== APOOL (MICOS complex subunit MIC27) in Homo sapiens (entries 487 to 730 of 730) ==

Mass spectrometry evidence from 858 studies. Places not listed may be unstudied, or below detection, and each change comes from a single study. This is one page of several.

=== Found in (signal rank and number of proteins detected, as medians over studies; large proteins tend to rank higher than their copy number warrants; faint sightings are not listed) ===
OCI-AML3 cells  rank 4000 of 6000 (1 study)
PLB-985 cells  rank 4000 of 5900 (1 study)
NALM-6 cells  rank 4600 of 8100 (1 study)
A2780 cells  rank 4500 of 7600 (2 studies, 4200 to 4800)
OCI-AML5 cells  rank 4000 of 5900 (1 study)
EA.hy926 cells  rank 4600 of 7900 (2 studies)
Ewing sarcoma xenograft tumors (Homo sapiens with Mus musculus)  rank 3900 of 5600 (1 study)
Huh7 cells  rank 4500 of 7400 (4 studies, 1300 to 5800)
SW1990 cells  rank 4400 of 7000 (1 study)
SKM-1 cells  rank 4100 of 6000 (1 study)
hippocampal graft (Homo sapiens with Mus musculus)  rank 4600 of 7600 (1 study)
COR-L24 cells  rank 4900 of 8500 (1 study)
cholangiocytes  rank 4700 of 7500 (1 study)
MOLT-4 cells  rank 4200 of 6100 (1 study)
induced pluripotent stem cells  rank 4900 of 7900 (3 studies, 4300 to 4900)
BJ-5ta cells  rank 4400 of 6400 (1 study)
iPSC-derived cardiac cells  rank 4600 of 6800 (1 study)
MFM223 and MDA-MB-231 cells  rank 4700 of 6900 (1 study)
HFFF-TERT fibroblasts (Homo sapiens with human cytomegalovirus)  rank 4900 of 7300 (1 study)
melanoma  rank 4900 of 7300 (1 study)
SEM cells  rank 5200 of 8100 (1 study)
LP-1 cells  rank 5200 of 8100 (1 study)
LM2 cells  rank 5100 of 7400 (1 study)

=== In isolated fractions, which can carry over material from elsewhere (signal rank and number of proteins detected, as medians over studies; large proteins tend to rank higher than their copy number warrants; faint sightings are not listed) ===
SH-SY5Y cells, mitochondria  rank 210 of 3000 (1 study)
cerebral cortex, sarkosyl-insoluble fraction  rank 170 of 1800 (1 study)
K562 cells, mitochondria  rank 260 of 3100 (1 study)
NCI-H358 tumoroids, extracellular matrix extract  rank 260 of 2500 (1 study)
skeletal muscle, mitochondria-enriched fraction  rank 180 of 1100 (1 study)
HAP1 cells, mitochondria  rank 340 of 2700 (1 study)
U2OS cells, mitochondria  rank 320 of 2100 (1 study)
substantia nigra, synaptosomes  rank 230 of 1100 (1 study)
retinal pigment epithelium, mitochondria-enriched fraction  rank 470 of 4100 (1 study)
HCT116 cells, mitochondria  rank 320 of 1900 (2 studies, 280 to 360)
myeloma plasma cells, cell surface  rank 360 of 2000 (1 study)
HEK293T cells, mitochondria  rank 460 of 2800 (2 studies, 400 to 520)
kidney tubulointerstitium, cellular fraction  rank 480 of 2000 (1 study)
adipocytes, mitochondria  rank 490 of 2000 (1 study)
MOLM-13 cells, mitochondria  rank 540 of 2100 (1 study)
HEK293 cells, polysome fractions 11-20  rank 560 of 2300 (1 study)
K562 cells, mitochondria insoluble fraction  rank 640 of 2700 (1 study)
neuroblastoma xenograft, plasma membrane  rank 880 of 4500 (1 study)
U2OS cells, chromatin  rank 740 of 3100 (1 study)
HEK293 cells, polysome fractions 9-10  rank 720 of 2900 (1 study)
SH-SY5Y cells, cell surface  rank 660 of 2300 (1 study)
fibroblasts, mitochondria  rank 660 of 2300 (1 study)
HEK293 cells, mitochondria  rank 740 of 2900 (3 studies, 510 to 990)
foreskin fibroblasts, nucleus  rank 920 of 4500 (1 study)
angular gyrus, sarkosyl-insoluble fraction  rank 1200 of 7500 (1 study)
SHEP21N cells, membranes  rank 860 of 3200 (1 study)
angular gyrus, Sarkosyl-soluble fraction  rank 980 of 4000 (1 study)
RPMI 8226 cells, cell surface  rank 920 of 3400 (1 study)
glioblastoma cells, mitochondria-associated membranes  rank 1400 of 7500 (1 study)
fibroblasts, organelles  rank 1400 of 6700 (1 study)
IMR-5 cells, plasma membrane  rank 1200 of 4500 (1 study)
cerebral cortex, microvessels  rank 1400 of 6100 (1 study)
metastatic melanoma tissue, extracellular vesicles  rank 1400 of 6000 (1 study)
spinal cord, synaptoneurosomes  rank 1400 of 5500 (1 study)
fibroblasts, organelles (Homo sapiens with Murine respirovirus)  rank 1600 of 6700 (1 study)
fibroblasts, nucleus  rank 1800 of 6600 (1 study)
fibroblasts, nucleus (Homo sapiens with Murine respirovirus)  rank 1900 of 6600 (1 study)
engineered vascular tissue, soluble extract  rank 2100 of 8100 (1 study)
engineered vascular tissue, ECM-enriched extract (guanidine)  rank 2300 of 7800 (1 study)

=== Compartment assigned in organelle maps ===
mitochondrion  U2OS cells, NCI-H1568 cells, NCI-H1975 cells, NCI-H2009 cells, NCI-H727 cells, Flp-In 293 cells, MRC-5 cells, fibroblasts, HEK293 cells, THP-1 cells, iNeurons, iPSC-CMs, CFBE41o- cells, A549 cells

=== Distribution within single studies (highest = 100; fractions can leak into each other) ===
SK-BR-3 cells 100, HCC1187 cells 80, MCF7 cells 73, HCC70 cells 64, down to LCC2 cells 46
hepatocytes 100, Kupffer cells 46, hepatic stellate cells 21, liver sinusoidal endothelial cells 8
foreskin fibroblasts 100, embryonic stem cells 52, embryoid bodies 51
SUP-B15 cells cell surface 100, EBV B lymphoblastoid cells cell surface 96, BV-173 cells cell surface 84, BEL-1 cells cell surface 69, down to TOM-1 cells cell surface 33
HL-60 cells 100, U-937 cells 75, Mono-Mac-6 cells 67, MM1 cells 63, down to KG-1 cells 18
G-361 cells 100, SK-MEL-3 cells 69, SK-MEL-1 cells 54, RPMI-7951 cells 39, down to SH-4 cells 27
TT cells 100, KYSE-270 cells 56, SU.86.86 cells 35, COR-L24 cells 19
Caco-2 cells membranes 100, SK-BR-3 cells membranes 67, PNT2 cells membranes 18
iPSC-derived endothelial cells 100, HUVEC 75, induced pluripotent stem cells 15
fractions of trophectoderm stem cells: nanovesicles 100, whole 30
SK-N-AS cells 100, Jurkat cells 53, CAL-33 cells 53, HEK293T cells 48
U2OS cells 100, HEK293T cells 72, RPE1 cells 56, HCT116 cells 49
SNU-387 cells 100, PLC/PRF/5 cells 79, HepG2 cells 71, HuH-6 cells 63, down to PH5CH hepatocytes 34
AsPC-1 cells 100, PANC-1 cells 71, Panc 10.05 cells 68, MIA PaCa-2 cells 59, down to SW1990 cells 18
SNU-387 cells 100, PLC/PRF/5 cells 78, HepG2 cells 71, Huh-6 cells 63, down to PH5CH cells 34
GIN31 cells 100, astrocytes 65, GIN28 cells 53, GIN8 cells 23
GIN31 cells membranes 100, astrocytes membranes 80, GIN28 cells membranes 68, GIN8 cells membranes 28
MCF10A cells 100, BT-549 cells 4, MDA-MB-231 cells 3
fractions of MDA-MB-231 cells: motile vesicles 100, blebbisomes 94, large extracellular vesicles 43

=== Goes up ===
6 Gy irradiation (48 h) vs untreated, in PBRM1 knockout cells, in human 1BR3-hTERT immortalized fibroblasts: 1.3× (n=2)
osteogenic induction for 14 days vs growth medium (day 0), mock control cells, in human ASC/TERT1 adipose-derived mesenchymal stem cells carrying an empty vector: 3.5× (n=3)
osteogenic induction for 14 days vs growth medium (day 0), control shRNA cells, in human ASC/TERT1 adipose-derived mesenchymal stem cells carrying a control shRNA vector: 3.7× (n=3)
adipogenic differentiation (14 days) vs undifferentiated, in human bone marrow-derived mesenchymal stromal cells expanded in culture: 1.9× (n=5)
30 days of differentiation vs undifferentiated stem cells, in human neocortex-derived neuroepithelial stem cell cultures: 2.2× (n=3)
60 days of differentiation vs undifferentiated stem cells, in human neocortex-derived neuroepithelial stem cell cultures: 3.8× (n=3)
90 days of differentiation vs undifferentiated stem cells, in human neocortex-derived neuroepithelial stem cell cultures: 4.7× (n=3)
120 days of differentiation vs undifferentiated stem cells, in human neocortex-derived neuroepithelial stem cell cultures: 6× (n=2)
rosiglitazone vs solvent control, in adipocytes differentiated in culture from stromal vascular fraction cells of human subcutaneous adipose tissue: 2.3× (n=7)
Barrett's esophagus vs normal esophagus, in esophageal biopsies from humans: 2× (n=5)
STIL vs FOXJ1-negative epithelium, in laser-microdissected epithelial cells from human fallopian tube lesions and high-grade serous carcinoma: 1.6× (n=8)
p53 signature vs FOXJ1-negative epithelium, in laser-microdissected epithelial cells from human fallopian tube lesions and high-grade serous carcinoma: 1.7× (n=5)
HSV-1 infection 36 h vs 0 h, in human gingival fibroblasts cultured in vitro: 1.7× (n=3)
HSV-1 infection 48 h vs 0 h, in human gingival fibroblasts cultured in vitro: 1.7× (n=3)
HSV-1 infection 72 h vs 0 h, in human gingival fibroblasts cultured in vitro: 1.8× (n=3)
gefitinib-resistant HCC827/GR vs parental HCC827, in human HCC827 lung adenocarcinoma cells: 1.9× (n=3)
BRG1 knockout after 8 months vs early time point, in human HCT116 colorectal cancer cells: 1.3× (n=2)
dTAG ligand treatment vs untreated, in human HCT116 cells with dTAG-tagged Symplekin: 1.5× (n=4)
YME1L siRNA vs control siRNA, in wild type, in mitochondria isolated from human HEK293 cells: 2.1× (n=3)
ATP5MG-tFT expression vs no fusion protein, in human HEK293 Flp-In T-REx cells: quantified only in ATP5MG-tFT (n=4)
GTPBP8 knockout vs wild type, in mitochondria isolated from human HEK293 cells: 1.6× (n=3)
ATP5F1B knockout vs wild type, in human HEK293 cells: 3.3× (n=3)
SDHA knockout vs control, in human HEK293 cells: 2× (n=3)
hypoxia (1% O2, 1 week) vs normoxia (21% O2), in human HEK293 wild-type cells: 1.9× (n=3)
narciclasine (24 h) vs DMSO, in human HMC3 microglial cells: 1.6× (n=3)
Torin2 (24 h) vs DMSO, in human HMC3 microglial cells: 1.6× (n=3)
PHD2 and GSTP1 double knockout vs control, in human HT29 colorectal cancer cells: 1.7× (n=3)
day 7 vs day 0 of differentiation, in human imBMEP-A immortalized bone marrow erythroid progenitor cells: 2.3× (n=8)
replicative senescent vs proliferative, both ATP-supplemented, in NP-40-insoluble fraction of human IMR90 lung fibroblasts: 1.5× (n=4)
Inflachromene (5 days) vs untreated, in proliferative early-passage human IMR90 lung fibroblasts: 2.9× (n=3)
DMAG-17 (3 days) vs untreated, in proliferative early-passage human IMR90 lung fibroblasts: 1.5× (n=3)
induced hepatocytes vs iPSCs, both control, in induced hepatocytes differentiated from human iPSCs in culture vs human induced pluripotent stem cells: 3.4× (n=5)
Ngn2-induced neurons (18 days) vs hiPSCs, in human hiPSC-derived Ngn2-induced neurons vs human hiPSCs: 5.3× (n=2)
day 2 vs day 0 of neuronal differentiation, in H9 human embryonic stem cells differentiating into induced neurons by NGN2 induction: 1.6× (n=2)
day 4 vs day 0 of neuronal differentiation, in H9 human embryonic stem cells differentiating into induced neurons by NGN2 induction: 2.4× (n=2)
day 6 vs day 0 of neuronal differentiation, in H9 human embryonic stem cells differentiating into induced neurons by NGN2 induction: 2.9× (n=2)
day 8 vs day 0 of neuronal differentiation, in H9 human embryonic stem cells differentiating into induced neurons by NGN2 induction: 3.1× (n=2); this study has 2 more such comparisons
day 7 of neuronal induction vs undifferentiated iPSCs, in human iPSC-derived cells carrying doxycycline-inducible NGN2, cultured feeder-free: 4.8× (n=3)
day 14 of neuronal induction vs undifferentiated iPSCs, in human iPSC-derived cells carrying doxycycline-inducible NGN2, cultured feeder-free: 4.9× (n=3)
day 60 vs day 5 of maturation, wild type, in human iPSC-derived cardiomyocytes: 110× (n=3)
day 60 vs day 5 of maturation, cTnC D65A mutant, in human iPSC-derived cardiomyocytes: quantified only in D65A day 60 flat (n=3)
iPSC-derived endothelial cells (day 21) vs undifferentiated iPSCs, in human iPSC-derived endothelial cells vs human induced pluripotent stem cells: 6.9× (n=3)
day 17 of differentiation vs day 0, in human induced pluripotent stem cells differentiated into keratinocytes in culture: 3.5× (n=5)
day 3 of neuronal differentiation vs undifferentiated iPSCs, in human KOLF2.1J iPSCs differentiated into neurons in culture: 1.7× (n=5)
day 7 of neuronal differentiation vs undifferentiated iPSCs, in human KOLF2.1J iPSCs differentiated into neurons in culture: 3.2× (n=5)
day 10 of neuronal differentiation vs undifferentiated iPSCs, in human KOLF2.1J iPSCs differentiated into neurons in culture: 2.5× (n=5)
day 14 of neuronal differentiation vs undifferentiated iPSCs, in human KOLF2.1J iPSCs differentiated into neurons in culture: 3.9× (n=5); this study has 2 more such comparisons
day 3 vs day 0 of doxycycline-induced NGN3 differentiation, in human NGN3-inducible iPSC-derived neurons (NGN3m line) differentiated in culture: 1.9× (n=3)
day 5 vs day 0 of doxycycline-induced NGN3 differentiation, in human NGN3-inducible iPSC-derived neurons (NGN3m line) differentiated in culture: 3× (n=3)
day 5 vs day 3 of doxycycline-induced NGN3 differentiation, in human NGN3-inducible iPSC-derived neurons (NGN3m line) differentiated in culture: 1.5× (n=3)
day 11 of differentiation vs day 0 iPSCs, in human Ff-I01 iPSCs differentiated into hepatocyte-like cells in 2D culture: 1.5× (n=3)
day 13 of differentiation vs day 0 iPSCs, in human Ff-I01 iPSCs differentiated into hepatocyte-like cells in 2D culture: 2.4× (n=3)
day 17 of differentiation vs day 0 iPSCs, in human Ff-I01 iPSCs differentiated into hepatocyte-like cells in 2D culture: 7.1× (n=2)
day 21 of differentiation vs day 0 iPSCs, in human Ff-I01 iPSCs differentiated into hepatocyte-like cells in 2D culture: 5.5× (n=3)
apical-out suspension culture vs Matrigel culture, both in differentiation medium for 6 days, in human jejunal enteroids derived from adult stem cells: 1.8× (n=4)
PMA vs untreated, in SNORD127-inactivated cells, in human K562 cells with SNORD127 gene inactivated: 2× (n=3)
PMA vs untreated, in SNORD98-inactivated cells, in human K562 cells with SNORD98 gene inactivated: 1.5× (n=4)
PMA vs untreated, in SNORD91A-inactivated cells, in human K562 cells with SNORD91A gene inactivated: 1.7× (n=4)
chromophobe renal cell carcinoma tumour vs adjacent healthy kidney tissue, in adjacent non-tumour kidney tissue from patients with chromophobe renal cell carcinoma: 2× (n=10)
differentiation day 2 (48 h) vs proliferating myoblasts (day -1), in immortalized human KM155C25 skeletal muscle satellite cells: 1.3× (n=3)
differentiation day 3 (72 h) vs proliferating myoblasts (day -1), in immortalized human KM155C25 skeletal muscle satellite cells: 1.4× (n=3)
differentiation day 4 (96 h) vs proliferating myoblasts (day -1), in immortalized human KM155C25 skeletal muscle satellite cells: 1.4× (n=3)
hepatocellular carcinoma vs intrahepatic cholangiocarcinoma on normal liver, in fresh-frozen tumour tissue from patients with liver or bile duct cancers: 2× (n=6)
compound T (48 h) vs DMSO, in human LNCaP cells: 1.7× (n=3)
day 15 of differentiation vs day 0, wild type, in human LUHMES cells differentiated towards neurons in culture: 2.4× (n=3)
tamoxifen-resistant (TAMR) vs parental, both serum-starved and unstimulated, in human MCF7 breast cancer cells: 1.6× (n=3)
long-term estrogen deprivation vs parental regular medium, in human MCF7 breast cancer cells: 1.7× (n=3)
doxycycline-induced CDS2 knockout vs DMSO vehicle, in human OMM2.5 uveal melanoma cells expressing Cas9 with a doxycycline-inducible CDS2 sgRNA: 1.4× (n=3)
vvDD-IL2 vaccinia virus infection vs mock, in human PANC-1 pancreatic carcinoma cells: 1.4× (n=4)
RMC-7977 (168 h) vs DMSO, in human PANC-1 pancreatic cancer cells: 2× (n=3)
day 59 duct-like organoids vs day 13 pancreatic progenitors, in pancreatic cells differentiated in vitro from human embryonic stem cell line HUES8: 2.1× (n=3)
500 nM brequinar (7 days) vs DMSO, in human PaTu-8902 pancreatic cancer cells: 1.3× (n=3)
5 uM brequinar (7 days) vs DMSO, in human PaTu-8902 pancreatic cancer cells: 1.4× (n=3)
day 18 vs day 0 of neuronal induction, 2D culture, in human ReNcell neural stem cells differentiated into neurons: 2.4× (n=2)
day 8 vs day 0 of neuronal induction, 3D culture, in human ReNcell neural stem cells differentiated into neurons: 1.7× (n=2)
day 18 vs day 0 of neuronal induction, 3D culture, in human ReNcell neural stem cells differentiated into neurons: 2× (n=2)
retinoic acid in 10% FBS for 6 days vs undifferentiated, in human SH-SY5Y neuroblastoma cells: 2.8× (n=3)
retinoic acid then retinoic acid plus TPA in 10% FBS for 6 days vs undifferentiated, in human SH-SY5Y neuroblastoma cells: 2× (n=3)
retinoic acid in 3% FBS for 6 days vs undifferentiated, in human SH-SY5Y neuroblastoma cells: 2.1× (n=3)
retinoic acid then retinoic acid plus TPA in 3% FBS for 6 days vs undifferentiated, in human SH-SY5Y neuroblastoma cells: 1.7× (n=3)
differentiation for 10 days vs undifferentiated, wild type, in human SH-SY5Y neuroblastoma cells: 2.9× (n=3)
MZ1-resistant vs parental, in human SUM159 breast cancer cells: 1.7× (n=4)
MVA infection (12 h) vs mock-infected (12 h), in PMA-differentiated human THP-1 macrophages: 1.3× (n=2)
PMA-differentiated M0 macrophages vs undifferentiated THP-1 monocytes, in PMA-differentiated human THP-1 macrophages vs human THP-1 cells: 3× (n=3)
DON plus prostratin vs untreated, in human U1 promonocytic cells latently infected with HIV-1: 1.3× (n=3)
DON plus prostratin vs untreated, in human U937 promonocytic cells: 1.4× (n=3)
TA shRNA knockdown vs no knockdown, both with doxycycline for 9 days, in human WaGa Merkel cell carcinoma cells: 1.8× (n=3)
TA shRNA knockdown vs wild type (10 days), in human WaGa Merkel cell carcinoma cells: 1.5× (n=3)

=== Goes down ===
22Rv1 prostate cancer cells vs benign RWPE-1 cells, both in MEM, in human 22Rv1 prostate cancer cells vs human RWPE-1 benign prostate epithelial cells: 1.8× (n=3)
EBV infection (2 days) vs uninfected, in primary B cells isolated from human peripheral blood and cultured: 1.4× (n=3)
EBV infection (4 days) vs uninfected, in primary B cells isolated from human peripheral blood and cultured: 2.1× (n=3)
EBV infection (7 days) vs uninfected, in primary B cells isolated from human peripheral blood and cultured: 2.3× (n=3)
EBV infection (14 days) vs uninfected, in primary B cells isolated from human peripheral blood and cultured: 2.1× (n=3)
EBV infection (28 days) vs uninfected, in primary B cells isolated from human peripheral blood and cultured: 1.8× (n=3)
7 days storage vs immediate processing, citrate tube, in large extracellular vesicles isolated from blood plasma of healthy adults: quantified only in Citrate 0 d (n=3)
BT-549 triple-negative breast cancer cells vs non-tumorigenic MCF-10A cells, in human BT-549 breast cancer cells vs human MCF-10A breast epithelial cells: 23× (n=9)
SARS-CoV-2 infection (24 h) vs mock, in human Calu-3 cells: 1.4× (n=3)
development group (neonates and infants) vs children and adults, in brain microvessels isolated from post-mortem human cortex: 2.2× (n=10)
colorectal cancer vs adenoma, in colorectal carcinoma tissue vs colorectal adenoma tissue: 1.5× (n=30)
25 µM mitragynine (24 h) vs DMSO vehicle, in human HT-29 colorectal adenocarcinoma cells: 1.6× (n=5)
iPSC 201B7 vs parental dermal fibroblasts, in human induced pluripotent stem cells 201B7 vs human dermal fibroblasts HDF1388 in culture: 4× (n=3)
aneurysm tissue without thrombus vs control aorta, in infrarenal abdominal aorta tissue from human adults: 3.7× (n=5)
lesional vs non-lesional skin of psoriasis patients, in laser-microdissected inner epidermis (excluding stratum corneum) of human skin biopsies: 1.5× (n=8)
lesional psoriasis skin vs healthy control skin, in laser-microdissected inner epidermis (excluding stratum corneum) of human skin biopsies: 1.8× (n=8)
passage 0 vs day 17 of differentiation, in human induced pluripotent stem cells differentiated into keratinocytes in culture: 1.6× (n=5)
lymphocyte-rich hepatocellular carcinoma vs adjacent normal tissue, in formalin-fixed paraffin-embedded liver tissue from patients with hepatocellular carcinoma: 2× (n=13)
CL1-5 cell line vs CL1-0 cell line, in membrane proteins from human lung adenocarcinoma cell lines: 2.5× (n=3)
squamous cell carcinoma vs adenocarcinoma, in primary non-small cell lung tumours from patients: 1.6× (n=24)
ruxolitinib vs untreated, both in hypoxia (1% O2), in mitochondria isolated from human MCF-7 cells: 3.2×
MDA-MB-231 triple-negative breast cancer cells vs non-tumorigenic MCF-10A cells, in human MDA-MB-231 breast cancer cells vs human MCF-10A breast epithelial cells: 27× (n=9)
wild-type CXCR4 overexpression vs control, in human MDA-MB-231 breast cancer cells: 4× (n=3)
doxycycline-induced EWSR1-FLI1 knockdown vs untreated, in human MHH-ES-1 Ewing sarcoma cells with doxycycline-inducible EWSR1-FLI1 shRNA: 1.9× (n=3)
IGF1 supplementation vs none, day 3 of differentiation, in primary human myotubes differentiated in culture from skeletal muscle myoblasts in serum-free medium: 1.6× (n=4)
IGF1 supplementation vs none, day 5 of differentiation, in primary human myotubes differentiated in culture from skeletal muscle myoblasts in serum-free medium: 1.8× (n=4)
IGF1 supplementation vs none, day 7 of differentiation, in primary human myotubes differentiated in culture from skeletal muscle myoblasts in serum-free medium: 1.9× (n=4)
IGF1 supplementation vs none, day 8 of differentiation, in primary human myotubes differentiated in culture from skeletal muscle myoblasts in serum-free medium: 1.7× (n=4); this study has 2 more such comparisons
acinar cell carcinoma vs normal, in formalin-fixed paraffin-embedded pancreas tissue from people: 1.7× (n=9)
pancreatoblastoma vs normal, in formalin-fixed paraffin-embedded pancreas tissue from people: 1.8× (n=9)
pancreatic ductal adenocarcinoma vs normal, in formalin-fixed paraffin-embedded pancreas tissue from people: 2.9× (n=9)
SW620 vs SW480 cells, in human SW620 colorectal adenocarcinoma cells vs human SW480 colorectal adenocarcinoma cells: 1.4× (n=3)
H2O2 (60 min) vs untreated, in chromatin fraction of human U2OS cells: 1.9× (n=4)
reconditioning with whole blood vs decellularized, in tissue-engineered human veins: 1.3× (n=15)

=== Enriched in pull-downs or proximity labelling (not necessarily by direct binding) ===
HA-SARS-CoV ORF9b pull-down vs control pull-down, in anti-HA pull-downs from human A549 cells expressing HA-tagged viral proteins: 2.9× (n=4)
RP11-433J24.5 microprotein pull-down vs FLAG control, in anti-FLAG pull-downs from human cells expressing FLAG-tagged constructs: quantified only in RP11-433J24.5 bait (n=3)
TMEM126A-Flag pull-down vs wild-type control, digitonin, in anti-FLAG pull-downs from human cultured cells: quantified only in TMEM126A-Flag Dig (n=3)
FLAG-TOM20 pull-down vs control pull-down, in anti-FLAG pull-downs of mitochondria from human HEK293 Flp-In T-REx cells: 9.8× (n=4)
EGFP-MAST1 truncation mast27 pull-down vs EGFP alone, in GFP-Trap pull-downs from human HEK293 cells overexpressing EGFP-tagged constructs: quantified only in MAST1 trunc 27 (n=3)
EGFP-MAST1 truncation mast116 pull-down vs EGFP alone, in GFP-Trap pull-downs from human HEK293 cells overexpressing EGFP-tagged constructs: quantified only in MAST1 trunc 116 (n=3)
EGFP-MAST1 truncation mast168 pull-down vs EGFP alone, in GFP-Trap pull-downs from human HEK293 cells overexpressing EGFP-tagged constructs: quantified only in MAST1 trunc 168 (n=3)
AIFM1-HA pull-down vs mock, in anti-HA pull-downs from human HEK293T AIFM1 knockout cells: quantified only in AIFM1-HA (n=4)
TOMM22-FLAG pull-down vs empty vector control, in anti-FLAG pull-downs from mitochondria of human HEK293T cells: 8.3× (n=3)
TOMM22-FLAG pull-down vs empty vector pull-down, in anti-FLAG pull-downs from mitochondria of human HEK293T cells: 6.9× (n=4)
TOMM22-FLAG pull-down vs empty vector pull-down, both after tBu-PhoX crosslinking, in anti-FLAG pull-downs from mitochondria of human HEK293T cells: 8.3× (n=5)
SunTag-lamin A vs untagged lamin A, in streptavidin pull-downs from paraformaldehyde-fixed human HEK293T cells expressing lamin A, labelled in trans with scFv-APEX2: 2.7× (n=3)
AFG3L2-His pull-down vs cells without His-tagged bait, in anti-His pull-downs from human HEK293T Flp-In T-REx cells after DSP cross-linking and digitonin lysis: 6.1× (n=4)
AFG3L2 E408Q-His pull-down vs cells without His-tagged bait, in anti-His pull-downs from human HEK293T Flp-In T-REx cells after DSP cross-linking and digitonin lysis: 6.2× (n=4)
673A-MA probe pull-down vs DMSO no-probe control, in streptavidin pull-downs from human cells with doxycycline-induced NRAS Q61R expression after 14 days of senescence induction: 9.8× (n=4)
OB-b3 probe (1 µM) vs null probe (20 µM), in biotin-azide Neutravidin pull-downs of photo-crosslinked probe-labelled proteins from human SJSA-1 cells: quantified only in OB-b3 probe (n=4)
OP-1 probe (10 µM) vs null probe (20 µM), in biotin-azide Neutravidin pull-downs of photo-crosslinked probe-labelled proteins from human SJSA-1 cells: quantified only in OP-1 probe (n=4)
PP-2 probe (5 µM) vs null probe (20 µM), in biotin-azide Neutravidin pull-downs of photo-crosslinked probe-labelled proteins from human SJSA-1 cells: quantified only in PP-2 probe (n=4)
OB-b3 probe vs parent compound OB-b alone, in streptavidin-type (NeutrAvidin) enrichment of probe-labelled proteins from human SJSA-1 cells: quantified only in probe (n=4)
GFP-VPS4a pull-down vs GFP control pull-down, in anti-GFP pull-downs from human U2OS cells: quantified only in VPS4a bait (n=3)
biotin-labelled surface pull-down vs no-biotin control, in surface-biotinylated proteins from human U-87 MG glioblastoma cells: quantified only in U87 biotin (n=3)

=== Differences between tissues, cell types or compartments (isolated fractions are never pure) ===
primary adipocytes vs stromal vascular fraction, in Homo sapiens: 1.8× higher (n=7)
density fraction 4 (endo-lysosomal-enriched EVs) vs fraction 1 (plasma membrane-enriched EVs), in extracellular vesicles isolated by density gradient from postmortem brain tissue of individuals with Alzheimer's disease: 2.4× higher (n=8)
density fraction 7 (mitochondria-enriched EVs) vs fraction 4 (endo-lysosomal-enriched EVs), in extracellular vesicles isolated by density gradient from postmortem brain tissue of individuals with Alzheimer's disease: 7.4× higher (n=8)
membrane/organelle fraction vs cytosol, resting cells, in Homo sapiens CD4+ T cells: 2.5× higher (n=3)
foreskin fibroblasts vs H9 embryonic stem cells, in Homo sapiens: 1.8× higher (n=3)
foreskin fibroblasts vs HS980 embryonic stem cells, in Homo sapiens: 1.7× higher (n=3)
nuclear vs cytoplasmic fraction, mock-infected, in Homo sapiens foreskin fibroblasts: 6.6× higher (n=3)
nuclear fraction vs cytoplasmic fraction, in Homo sapiens HEK293F cells: quantified only in nucleus input (n=4)
hepatic stellate cells vs hepatocytes, in Homo sapiens: 3.2× lower (n=3)
HepG2 cells vs PH5CH hepatocytes, in Homo sapiens: 2× higher (n=3)
HLE cells vs PH5CH hepatocytes, in Homo sapiens: 1.6× higher (n=3)
HT-29 cells vs iPSCs, in Homo sapiens: 2.6× higher (n=3)
HUVECs vs iPSCs, in Homo sapiens: 5.1× higher (n=3)
liver sinusoidal endothelial cells vs hepatocytes, in Homo sapiens: 12× lower (n=3)
MoVes vs small EVs, in extracellular vesicles from human MDA-MB-231 breast cancer cells: quantified only in MoVes (n=3)
RS4;11 B-ALL cells vs EBV B lymphoblastoid cells, in Homo sapiens cell surface: 2.7× lower (n=3)
extruded nanovesicles vs whole cell lysate, in Homo sapiens trophectoderm stem cells: 2.9× higher (n=5)

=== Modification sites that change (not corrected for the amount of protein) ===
S203 phosphorylation (Q6UXV4): ARS-1620 (24 h) vs DMSO, in human MIA PaCa-2 pancreatic cancer cells grown in 3D ultra-low adherence culture: 7.5× higher (n=3)
S203 phosphorylation (Q6UXV4): TNF (3 h) vs DMSO vehicle, in human U937 cells (control clones): quantified only in TNF 3 h (n=7)